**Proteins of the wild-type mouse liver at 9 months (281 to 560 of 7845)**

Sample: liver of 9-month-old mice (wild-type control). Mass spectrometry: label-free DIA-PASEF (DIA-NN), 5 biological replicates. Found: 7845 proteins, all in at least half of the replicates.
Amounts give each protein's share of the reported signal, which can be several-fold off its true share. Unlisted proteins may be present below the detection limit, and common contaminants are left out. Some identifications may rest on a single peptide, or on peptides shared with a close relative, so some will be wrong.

Adh5 (Alcohol dehydrogenase class-3) [P28474]	0.074%
Grhpr (Glyoxylate reductase/hydroxypyruvate reductase) [Q91Z53]	0.074%
Esd (S-formylglutathione hydrolase) [Q9R0P3]	0.073%
Hadh (Hydroxyacyl-coenzyme A dehydrogenase, mitochondrial) [Q61425]	0.073%
Cyp1a2 (Cytochrome P450 1A2) [P00186]	0.073%
Fh (Fumarate hydratase, mitochondrial) [P97807]	0.073%
Rpl13 (Large ribosomal subunit protein eL13) [P47963]	0.072%
Ndufs2 (NADH dehydrogenase [ubiquinone] iron-sulfur protein 2, mitochondrial) [Q91WD5]	0.072%
Vwa8 (von Willebrand factor A domain-containing protein 8) [Q8CC88]	0.071%
Gls2 (Glutaminase liver isoform, mitochondrial) [Q571F8]	0.071%
Rpl6 (Large ribosomal subunit protein eL6) [P47911]	0.071%
Trap1 (Heat shock protein 75 kDa, mitochondrial) [Q9CQN1]	0.071%
Fmo1 (Flavin-containing monooxygenase 1) [P50285]	0.071%
Copa (Coatomer subunit alpha) [Q8CIE6]	0.071%
Rpl7 (Large ribosomal subunit protein uL30) [P14148]	0.07%
Tmt1b (Thiol S-methyltransferase TMT1B) [Q9DD20]	0.07%
Gstk1 (Glutathione S-transferase kappa 1) [Q9DCM2]	0.07%
Lrpprc (Leucine-rich PPR motif-containing protein, mitochondrial) [Q6PB66]	0.07%
Nme2 (Nucleoside diphosphate kinase B) [Q01768]	0.069%
Sod2 (Superoxide dismutase [Mn], mitochondrial) [P09671]	0.069%
Nipsnap1 (Protein NipSnap homolog 1) [O55125]	0.069%
Tecr (Very-long-chain enoyl-CoA reductase) [Q9CY27]	0.069%
Flnb (Filamin-B) [Q80X90]	0.068%
Rpl15 (Large ribosomal subunit protein eL15) [Q9CZM2]	0.068%
Pabpc1 (Polyadenylate-binding protein 1) [P29341]	0.068%
Slc25a20 (Mitochondrial carnitine/acylcarnitine carrier protein) [Q9Z2Z6]	0.068%
Gcdh (Glutaryl-CoA dehydrogenase, mitochondrial) [Q60759]	0.068%
Cmpk1 (UMP-CMP kinase) [Q9DBP5]	0.068%
Eef1g (Elongation factor 1-gamma) [Q9D8N0]	0.068%
Dhdh (Trans-1,2-dihydrobenzene-1,2-diol dehydrogenase) [Q9DBB8]	0.068%
Dpyd (Dihydropyrimidine dehydrogenase [NADP(+)]) [Q8CHR6]	0.067%
Cmbl (Carboxymethylenebutenolidase homolog) [Q8R1G2]	0.067%
Rps19 (Small ribosomal subunit protein eS19) [Q9CZX8]	0.067%
Pdha1 (Pyruvate dehydrogenase E1 component subunit alpha, somatic form, mitochondrial) [P35486]	0.067%
Eprs1 (Bifunctional glutamate/proline--tRNA ligase) [Q8CGC7]	0.067%
Hpx (Hemopexin) [Q91X72]	0.067%
Tufm (Elongation factor Tu, mitochondrial) [Q8BFR5]	0.066%
Immt (MICOS complex subunit Mic60) [Q8CAQ8]	0.066%
Pccb (Propionyl-CoA carboxylase beta chain, mitochondrial) [Q99MN9]	0.066%
Lcp1 (Plastin-2) [Q61233]	0.066%
Gpi (Glucose-6-phosphate isomerase) [P06745]	0.066%
Sult2a8 (Sulfotransferase 2A8) [Q8BGL3]	0.066%
Amdhd1 (Probable imidazolonepropionase) [Q9DBA8]	0.066%
Akr1d1 (Aldo-keto reductase family 1 member D1) [Q8VCX1]	0.065%
Echs1 (Enoyl-CoA hydratase, mitochondrial) [Q8BH95]	0.065%
Cyp4a12a (Cytochrome P450 4A12A) [Q91WL5]	0.065%
Cbs (Cystathionine beta-synthase) [Q91WT9]	0.065%
Ddost (Dolichyl-diphosphooligosaccharide--protein glycosyltransferase 48 kDa subunit) [O54734]	0.065%
Tars1 (Threonine--tRNA ligase 1, cytoplasmic) [Q9D0R2]	0.064%
Akr1c13 (Aldo-keto reductase family 1 member C13) [Q8VC28]	0.064%
Agxt (Alanine--glyoxylate aminotransferase) [O35423]	0.064%
Mif (Macrophage migration inhibitory factor) [P34884]	0.064%
Atp5po (ATP synthase peripheral stalk subunit OSCP, mitochondrial) [Q9DB20]	0.063%
Txn (Thioredoxin) [P10639]	0.063%
Dars1 (Aspartate--tRNA ligase, cytoplasmic) [Q922B2]	0.063%
Rps8 (Small ribosomal subunit protein eS8) [P62242]	0.063%
Hspe1 (10 kDa heat shock protein, mitochondrial) [Q64433]	0.063%
Gys2 (Glycogen [starch] synthase, liver) [Q8VCB3]	0.063%
Hibadh (3-hydroxyisobutyrate dehydrogenase, mitochondrial) [Q99L13]	0.063%
Hsd17b10 (3-hydroxyacyl-CoA dehydrogenase type-2) [O08756]	0.063%
Cryz (Quinone oxidoreductase) [P47199]	0.063%
Spr (Sepiapterin reductase) [Q64105]	0.062%
Mug1 (Murinoglobulin-1) [P28665]	0.062%
Cycs (Cytochrome c, somatic) [P62897]	0.062%
Cct8 (T-complex protein 1 subunit theta) [P42932]	0.062%
Khk (Ketohexokinase) [P97328]	0.062%
Cyp27a1 (Sterol 26-hydroxylase, mitochondrial) [Q9DBG1]	0.062%
Dync1h1 (Cytoplasmic dynein 1 heavy chain 1) [Q9JHU4]	0.061%
Akr1c14 (3-alpha-hydroxysteroid dehydrogenase type 1) [Q91WT7]	0.061%
Pebp1 (Phosphatidylethanolamine-binding protein 1) [P70296]	0.06%
Myh6 (Myosin-6) [Q02566]	0.06%
Lmna (Prelamin-A/C) [P48678]	0.06%
Ttc36 (Tetratricopeptide repeat protein 36) [Q8VBW8]	0.06%
Aspdh (Aspartate dehydrogenase domain-containing protein) [Q9DCQ2]	0.06%
Stt3a (Dolichyl-diphosphooligosaccharide--protein glycosyltransferase subunit STT3A) [P46978]	0.06%
Hagh (Hydroxyacylglutathione hydrolase, mitochondrial) [Q99KB8]	0.06%
Rpl27a (Large ribosomal subunit protein uL15) [P14115]	0.06%
Stip1 (Stress-induced-phosphoprotein 1) [Q60864]	0.059%
Ttr (Transthyretin) [P07309]	0.059%
Ndufv1 (NADH dehydrogenase [ubiquinone] flavoprotein 1, mitochondrial) [Q91YT0]	0.059%
Slc25a1 (Tricarboxylate transport protein, mitochondrial) [Q8JZU2]	0.058%
Tln1 (Talin-1) [P26039]	0.058%
Acss2 (Acetyl-coenzyme A synthetase, cytoplasmic) [Q9QXG4]	0.058%
Dhrs4 (Dehydrogenase/reductase SDR family member 4) [Q99LB2]	0.058%
Plec (Plectin) [Q9QXS1]	0.058%
H3-5/H3c1/H3c2/… (Histone H3.3C) [P02301]	0.058%
Ncl (Nucleolin) [P09405]	0.058%
Oplah (5-oxoprolinase) [Q8K010]	0.058%
Ivd (Isovaleryl-CoA dehydrogenase, mitochondrial) [Q9JHI5]	0.058%
Sptbn1 (Spectrin beta chain, non-erythrocytic 1) [Q62261]	0.057%
H6pd (GDH/6PGL endoplasmic bifunctional protein) [Q8CFX1]	0.057%
Qprt (Nicotinate-nucleotide pyrophosphorylase [carboxylating]) [Q91X91]	0.057%
Decr2 (Peroxisomal 2,4-dienoyl-CoA reductase [(3E)-enoyl-CoA-producing]) [Q9WV68]	0.057%
Hyou1 (Hypoxia up-regulated protein 1) [Q9JKR6]	0.057%
Psme1 (Proteasome activator complex subunit 1) [P97371]	0.057%
Hnrnpk (Heterogeneous nuclear ribonucleoprotein K) [P61979]	0.057%
Rps20 (Small ribosomal subunit protein uS10) [P60867]	0.057%
Pygm (Glycogen phosphorylase, muscle form) [Q9WUB3]	0.056%
Dlst (Dihydrolipoyllysine-residue succinyltransferase component of 2-oxoglutarate dehydrogenase complex, mitochondrial) [Q9D2G2]	0.056%
Ctsb (Cathepsin B) [P10605]	0.055%
Cyp2d22 (Cytochrome P450) [Q91W87]	0.054%
Rps12 (Small ribosomal subunit protein eS12) [P63323]	0.054%
Cyp3a13 (Cytochrome P450 3A13) [Q64464]	0.054%
Dld (Dihydrolipoyl dehydrogenase, mitochondrial) [O08749]	0.054%
Gsto1 (Glutathione S-transferase omega-1) [O09131]	0.053%
Nit2 (Omega-amidase NIT2) [Q9JHW2]	0.053%
Sucla2 (Succinate--CoA ligase [ADP-forming] subunit beta, mitochondrial) [Q9Z2I9]	0.053%
Suclg1 (Succinate--CoA ligase [ADP/GDP-forming] subunit alpha, mitochondrial) [Q9WUM5]	0.053%
H1-4 (Histone H1.4) [P43274]	0.053%
Vcl (Vinculin) [Q64727]	0.052%
Papss2 (Bifunctional 3'-phosphoadenosine 5'-phosphosulfate synthase 2) [O88428]	0.052%
Pgd (6-phosphogluconate dehydrogenase, decarboxylating) [Q9DCD0]	0.052%
Agxt2 (Alanine--glyoxylate aminotransferase 2, mitochondrial) [Q3UEG6]	0.052%
Rpl4 (Large ribosomal subunit protein uL4) [Q9D8E6]	0.052%
Vdac1 (Non-selective voltage-gated ion channel VDAC1) [Q60932]	0.052%
Hoga1 (4-hydroxy-2-oxoglutarate aldolase, mitochondrial) [Q9DCU9]	0.052%
Kyat3 (Kynurenine--oxoglutarate transaminase 3) [Q71RI9]	0.052%
Pdia6 (Protein disulfide-isomerase A6) [Q922R8]	0.052%
Dhrs1 (Dehydrogenase/reductase SDR family member 1) [Q99L04]	0.052%
Rps6 (Small ribosomal subunit protein eS6) [P62754]	0.052%
Slc25a3 (Solute carrier family 25 member 3) [Q8VEM8]	0.052%
Cyp2c67 (Cytochrome P450, family 2, subfamily c, polypeptide 67) [Q569X9]	0.052%
Cct3 (T-complex protein 1 subunit gamma) [P80318]	0.051%
Rpl7a (Large ribosomal subunit protein eL8) [P12970]	0.051%
Cyb5b (Cytochrome b5 type B) [Q9CQX2]	0.051%
Hint1 (Adenosine 5'-monophosphoramidase HINT1) [P70349]	0.051%
Slc25a10 (Mitochondrial dicarboxylate carrier) [Q9QZD8]	0.051%
Rps15a (Small ribosomal subunit protein uS8) [P62245]	0.051%
Rpn2 (Dolichyl-diphosphooligosaccharide--protein glycosyltransferase subunit 2) [Q9DBG6]	0.051%
Rps13 (Small ribosomal subunit protein uS15) [P62301]	0.051%
Baat (Bile acid-CoA:amino acid N-acyltransferase) [Q91X34]	0.051%
Gm4952 (Glycine N-acyltransferase-like protein) [Q5FW57]	0.05%
Taldo1 (Transaldolase) [Q93092]	0.05%
Mccc1 (Methylcrotonoyl-CoA carboxylase subunit alpha, mitochondrial) [Q99MR8]	0.05%
Cpt1a (Carnitine O-palmitoyltransferase 1, liver isoform) [P97742]	0.05%
Rpl18a (Large ribosomal subunit protein eL20) [P62717]	0.05%
Lonp1 (Lon protease homolog, mitochondrial) [Q8CGK3]	0.05%
Dpys (Dihydropyrimidinase) [Q9EQF5]	0.05%
Slc25a15 (Mitochondrial ornithine transporter 1) [Q9WVD5]	0.05%
Fth1 (Ferritin heavy chain) [P09528]	0.05%
Uba1 (Ubiquitin-like modifier-activating enzyme 1) [Q02053]	0.05%
Eif3a (Eukaryotic translation initiation factor 3 subunit A) [P23116]	0.05%
Hnrnpu (Heterogeneous nuclear ribonucleoprotein U) [Q8VEK3]	0.049%
Mccc2 (Methylcrotonoyl-CoA carboxylase beta chain, mitochondrial) [Q3ULD5]	0.049%
Kmo (Kynurenine 3-monooxygenase) [Q91WN4]	0.049%
Ndufa9 (NADH dehydrogenase [ubiquinone] 1 alpha subcomplex subunit 9, mitochondrial) [Q9DC69]	0.049%
Kynu (Kynureninase) [Q9CXF0]	0.049%
Rps16 (Small ribosomal subunit protein uS9) [P14131]	0.049%
Gk (Glycerol kinase) [Q64516]	0.049%
Msn (Moesin) [P26041]	0.048%
Atp2a2 (Sarcoplasmic/endoplasmic reticulum calcium ATPase 2) [O55143]	0.048%
Mpst (3-mercaptopyruvate sulfurtransferase) [Q99J99]	0.048%
Ndufa13 (NADH dehydrogenase [ubiquinone] 1 alpha subcomplex subunit 13) [Q9ERS2]	0.048%
Vars1 (Valine--tRNA ligase) [Q9Z1Q9]	0.048%
Eif4g1 (Eukaryotic translation initiation factor 4 gamma 1) [Q6NZJ6]	0.048%
Cyp2a5 (Cytochrome P450 2A5) [P20852]	0.048%
Rpl3 (Large ribosomal subunit protein uL3) [P27659]	0.048%
Coasy (Bifunctional coenzyme A synthase) [Q9DBL7]	0.047%
Ran (GTP-binding nuclear protein Ran) [P62827]	0.047%
Rplp0 (Large ribosomal subunit protein uL10) [P14869]	0.047%
Lrrc59 (Leucine-rich repeat-containing protein 59) [Q922Q8]	0.047%
Prdx4 (Peroxiredoxin-4) [O08807]	0.047%
Mtch2 (Mitochondrial carrier homolog 2) [Q791V5]	0.047%
Hspg2 (Basement membrane-specific heparan sulfate proteoglycan core protein) [Q05793]	0.047%
Pbld2 (Phenazine biosynthesis-like domain-containing protein 2) [Q9CXN7]	0.047%
Prdx2 (Peroxiredoxin-2) [Q61171]	0.047%
Gatd3 (Glutamine amidotransferase-like class 1 domain-containing protein 3, mitochondrial) [Q9D172]	0.046%
Cyc1 (Cytochrome c1, heme protein, mitochondrial) [Q9D0M3]	0.046%
Aldoa (Fructose-bisphosphate aldolase A) [P05064]	0.046%
Sec14l4 (SEC14-like protein 4) [Q8R0F9]	0.046%
Gstt3 (Glutathione S-transferase theta-3) [Q99L20]	0.046%
Rplp2 (Large ribosomal subunit protein P2) [P99027]	0.046%
Psmd2 (26S proteasome non-ATPase regulatory subunit 2) [Q8VDM4]	0.046%
Fgb (Fibrinogen beta chain) [Q8K0E8]	0.046%
Dbt (Lipoamide acyltransferase component of branched-chain alpha-keto acid dehydrogenase complex, mitochondrial) [P53395]	0.046%
Pck1 (Phosphoenolpyruvate carboxykinase, cytosolic [GTP]) [Q9Z2V4]	0.045%
Ap2a2 (AP-2 complex subunit alpha-2) [P17427]	0.045%
Pnp (Purine nucleoside phosphorylase) [P23492]	0.045%
Apob (Apolipoprotein B-100) [E9Q414]	0.045%
Mtco2 (Cytochrome c oxidase subunit 2) [P00405]	0.045%
Gsta4 (Glutathione S-transferase A4) [P24472]	0.045%
Msra (Mitochondrial peptide methionine sulfoxide reductase) [Q9D6Y7]	0.045%
Uqcr10 (Cytochrome b-c1 complex subunit 9) [Q8R1I1]	0.044%
Fgg (Fibrinogen gamma chain) [Q8VCM7]	0.044%
Ddah1 (N(G),N(G)-dimethylarginine dimethylaminohydrolase 1) [Q9CWS0]	0.044%
Xdh (Xanthine dehydrogenase/oxidase) [Q00519]	0.044%
Prodh (Proline dehydrogenase 1, mitochondrial) [Q9WU79]	0.044%
Gpd2 (Glycerol-3-phosphate dehydrogenase, mitochondrial) [Q64521]	0.044%
Sar1b (Small COPII coat GTPase SAR1B) [Q9CQC9]	0.044%
Stard10 (START domain-containing protein 10) [Q9JMD3]	0.044%
Tcp1 (T-complex protein 1 subunit alpha) [P11983]	0.044%
Amacr (Alpha-methylacyl-CoA racemase) [O09174]	0.044%
Tgm2 (Protein-glutamine gamma-glutamyltransferase 2) [P21981]	0.043%
Rpl5 (Large ribosomal subunit protein uL18) [P47962]	0.043%
Pa2g4 (Proliferation-associated protein 2G4) [P50580]	0.043%
Rpl17 (Large ribosomal subunit protein uL22) [Q9CPR4]	0.043%
Ighm (Immunoglobulin heavy constant mu) [P01872]	0.043%
Gldc (Glycine dehydrogenase (decarboxylating), mitochondrial) [Q91W43]	0.043%
Rps11 (Small ribosomal subunit protein uS17) [P62281]	0.043%
Abcb11 (Bile salt export pump) [Q9QY30]	0.043%
Rpl10a (Large ribosomal subunit protein uL1) [P53026]	0.043%
Pnpo (Pyridoxine-5'-phosphate oxidase) [Q91XF0]	0.043%
Sephs2 (Selenide, water dikinase 2) [P97364]	0.042%
Ywhaz (14-3-3 protein zeta/delta) [P63101]	0.042%
Park7 (Parkinson disease protein 7 homolog) [Q99LX0]	0.042%
Reep6 (Receptor expression-enhancing protein 6) [Q9JM62]	0.042%
Nqo2 (Ribosyldihydronicotinamide dehydrogenase [quinone]) [Q9JI75]	0.042%
Keg1 (Glycine N-acyltransferase-like protein Keg1) [Q9DCY0]	0.042%
Gstm2 (Glutathione S-transferase Mu 2) [P15626]	0.042%
Lactb2 (Endoribonuclease LACTB2) [Q99KR3]	0.042%
Ddx5 (Probable ATP-dependent RNA helicase DDX5) [Q61656]	0.042%
Ndufs3 (NADH dehydrogenase [ubiquinone] iron-sulfur protein 3, mitochondrial) [Q9DCT2]	0.042%
Aars1 (Alanine--tRNA ligase, cytoplasmic) [Q8BGQ7]	0.042%
Pdhb (Pyruvate dehydrogenase E1 component subunit beta, mitochondrial) [Q9D051]	0.042%
Mb (Myoglobin) [P04247]	0.042%
Lgals1 (Galectin-1) [P16045]	0.041%
Ca2 (Carbonic anhydrase 2) [P00920]	0.041%
Cox6c (Cytochrome c oxidase subunit 6C) [Q9CPQ1]	0.041%
Psmd6 (26S proteasome non-ATPase regulatory subunit 6) [Q99JI4]	0.041%
Cyp2c70 (Cytochrome P450 2C70) [Q91W64]	0.041%
Rps25 (Small ribosomal subunit protein eS25) [P62852]	0.041%
Cct4 (T-complex protein 1 subunit delta) [P80315]	0.041%
Ugt1a9 (UDP-glucuronosyltransferase 1A9) [Q62452]	0.041%
Atp5pb (ATP synthase peripheral stalk subunit b, mitochondrial) [Q9CQQ7]	0.041%
Slc25a11 (Mitochondrial 2-oxoglutarate/malate carrier protein) [Q9CR62]	0.041%
Vapa (Vesicle-associated membrane protein-associated protein A) [Q9WV55]	0.041%
4931406C07Rik (RIKEN cDNA 4931406C07 gene) [A0A1L1SSF8]	0.04%
Calm3 (Calmodulin-3) [P0DP28]	0.04%
Tpmt (Thiopurine S-methyltransferase) [O55060]	0.04%
Rpsa (Small ribosomal subunit protein uS2) [P14206]	0.04%
Mup20 (Major urinary protein 20) [Q5FW60]	0.04%
Nat8f2 (N-acetyltransferase family 8 member 2) [Q8CHQ9]	0.04%
Hebp1 (Heme-binding protein 1) [Q9R257]	0.04%
Ndufa10 (NADH dehydrogenase [ubiquinone] 1 alpha subcomplex subunit 10, mitochondrial) [Q99LC3]	0.04%
Rps10 (Small ribosomal subunit protein eS10) [P63325]	0.04%
Prkcsh (Glucosidase 2 subunit beta) [O08795]	0.04%
Nadk2 (NAD kinase 2, mitochondrial) [Q8C5H8]	0.039%
Myl6 (Myosin light polypeptide 6) [Q60605]	0.039%
Cisd1 (CDGSH iron-sulfur domain-containing protein 1) [Q91WS0]	0.039%
Macroh2a1 (Core histone macro-H2A.1) [Q9QZQ8]	0.039%
Mettl26 (Methyltransferase-like 26) [Q9DCS2]	0.039%
Lrp1 (Prolow-density lipoprotein receptor-related protein 1) [Q91ZX7]	0.039%
Rps2 (Small ribosomal subunit protein uS5) [P25444]	0.039%
Bckdha (2-oxoisovalerate dehydrogenase subunit alpha, mitochondrial) [P50136]	0.039%
Sec31a (Protein transport protein Sec31A) [Q3UPL0]	0.039%
Alad (Delta-aminolevulinic acid dehydratase) [P10518]	0.039%
Gckr (Glucokinase regulatory protein) [Q91X44]	0.039%
Kyat1 (Kynurenine--oxoglutarate transaminase 1) [Q8BTY1]	0.039%
Mtarc2 (Mitochondrial amidoxime reducing component 2) [Q922Q1]	0.039%
Rnh1 (Ribonuclease inhibitor) [Q91VI7]	0.038%
Pfn1 (Profilin-1) [P62962]	0.038%
Col6a3 (Collagen alpha-3(VI) chain) [E9PWQ3]	0.038%
Prdx3 (Thioredoxin-dependent peroxide reductase, mitochondrial) [P20108]	0.038%
Ugt3a2 (UDP-glucuronosyltransferase 3A2) [Q8JZZ0]	0.037%
Flna (Filamin-A) [Q8BTM8]	0.037%
Slc4a1 (Band 3 anion transport protein) [P04919]	0.037%
Psmc1 (26S proteasome regulatory subunit 4) [P62192]	0.037%
Aacs (Acetoacetyl-CoA synthetase) [Q9D2R0]	0.037%
Mtarc1 (Mitochondrial amidoxime-reducing component 1) [Q9CW42]	0.037%
Ddb1 (DNA damage-binding protein 1) [Q3U1J4]	0.037%
Eif5a (Eukaryotic translation initiation factor 5A-1) [P63242]	0.037%
Cndp2 (Cytosolic non-specific dipeptidase) [Q9D1A2]	0.037%
Asgr1 (Asialoglycoprotein receptor 1) [P34927]	0.037%
Chdh (Choline dehydrogenase, mitochondrial) [Q8BJ64]	0.037%
Hsd17b11 (Estradiol 17-beta-dehydrogenase 11) [Q9EQ06]	0.037%
Phyh (Phytanoyl-CoA dioxygenase, peroxisomal) [O35386]	0.037%
Rpl26 (Large ribosomal subunit protein uL24) [P61255]	0.037%
Ttpa (Alpha-tocopherol transfer protein) [Q8BWP5]	0.037%
Pon1 (Serum paraoxonase/arylesterase 1) [P52430]	0.037%
Hnrnpa3 (Heterogeneous nuclear ribonucleoprotein A3) [Q8BG05]	0.037%
Serpina3k (Serine protease inhibitor A3K) [P07759]	0.037%
Pls3 (Plastin-3) [Q99K51]	0.036%
Cyp2c23 (Cytochrome P450 2C44) [E9Q5K4]	0.036%
Tpm1 (Tropomyosin alpha-1 chain) [P58771]	0.036%
Galm (Galactose mutarotase) [Q8K157]	0.036%
Acad8 (Isobutyryl-CoA dehydrogenase, mitochondrial) [Q9D7B6]	0.036%
Cluh (Clustered mitochondria protein homolog) [Q5SW19]	0.036%
Rpl14 (Large ribosomal subunit protein eL14) [Q9CR57]	0.036%
Akr1c19 (Aldo-keto reductase family 1, member C19) [G3X9Y6]	0.036%
Actr3 (Actin-related protein 3) [Q99JY9]	0.036%